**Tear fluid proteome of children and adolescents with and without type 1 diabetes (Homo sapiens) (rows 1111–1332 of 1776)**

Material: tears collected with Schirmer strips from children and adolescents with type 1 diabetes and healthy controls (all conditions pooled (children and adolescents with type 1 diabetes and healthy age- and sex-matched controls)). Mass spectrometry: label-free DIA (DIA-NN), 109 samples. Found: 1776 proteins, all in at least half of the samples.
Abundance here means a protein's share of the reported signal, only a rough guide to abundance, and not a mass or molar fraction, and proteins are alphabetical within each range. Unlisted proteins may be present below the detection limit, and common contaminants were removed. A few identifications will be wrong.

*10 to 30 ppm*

ACSS2
ADAM10
ANP32B
ANXA8/ANXA8L1
AP2S1
ARFGAP3
ARPC5L
ARPIN
ARRB1
ATG7
ATP10A
ATP5PO
BLMH
BMP3
C11orf54
C1QC
C1RL
C6orf132
CARMIL1
CARS1
CCDC13
CEACAM5
CHMP2B
CKMT1A
CLIC6
CLN5
CMBL
COPS3
CPD
CRISP3
CUL4A
CYB5R3
CYFIP1
DDI2
DDR1
DGKA
DIAPH2
DNAJB9
DNASE2
DPYD
DPYSL2
DPYSL3
DYNC1I2
DYNC1LI2
EDF1
EHD1
EIF3E
EIF3I
EML4
ENO2
ENSA
EPHX2
EPS8L1
ERMP1
FASN
GAA
GAPVD1
GIPC1
GLRX3
GNAI1
GRB2
GSDMB
HLA-A
HNRNPR/SYNCRIP
HSPA9
HSPD1
IAH1
IGHV3-38-3
KIF15
LMAN2
MAN1A1
MAP2K3/MAP2K6
MAPRE1
MESD
MGP
MINPP1
MMP7
MMP9
MRI1
MUC4
MYOF
NHLRC2
NMI
NPLOC4
NPNT
NQO2
PARP4
PAXX
PEPD
PGM3
PGP
PHB2
PHYHD1
PLPBP
PNP
PODXL
PON1
PPP5C
PRKCD
PRPS2
PRSS22
PRXL2B
PSMD1
PSMD13
PSMD6
PTPN11
QDPR
QPCT
RAB10
RAB27B
RPL13A
RPL15
RPL18
RPL18A
RPL27
RPL29
RPL7
RPN2
RPS12
SCRN2
SEC13
SERPINA4
SERPIND1
SERPINF2
SFPQ
SLC15A4
SLC6A14
SND1
SOD3
SPINT1
STK38
SUCLG1
SUGT1
TJP3
TMED4
TMT1A
TRIM28
TSNAX
TWF2
UBE2K
UFD1
UGDH
UGGT1
UPK1B
UQCRQ
VAV1
VPS29
VWA1
WASF2

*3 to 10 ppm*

ACLY
ACYP2
AIMP2
AK3
AMPD3
AP1G1
ARL8A/ARL8B
ATP1A3
ATP5F1E/ATP5F1EP2
ATP5PB
C8A
CAB39L
CAPS
CLEC3B
COPS2
CRYL1
CYC1
DLST
EFEMP1
EIF3H
EIF3L
EPHX1
FURIN
GNAI2
GPRC5C
GPS1
HDLBP
HMGB3
IFI16
IFIT1
ITPA
KHDRBS1
KIAA0319L
MCTS1
NDUFB10
NEBL
NFKB1
NUDCD2
PABPC1
PCYT2
PMVK
PPM1A
PPT1
PRDX4
PRKAA1
PSMB7
PTER
RAD23A/RAD23B
RELA
RHOG
RNASE3
RPL14
RPL32
RPL34
RPL38
RPS15
RPS6
RUVBL1
SCP2
SERPINB8
SLC12A2
SNRPA
SNRPB/SNRPN
SNX3
SOSTDC1
STXBP2
TBCB
TCN2
TMA7
TMED9
TRADD
TTLL12
VBP1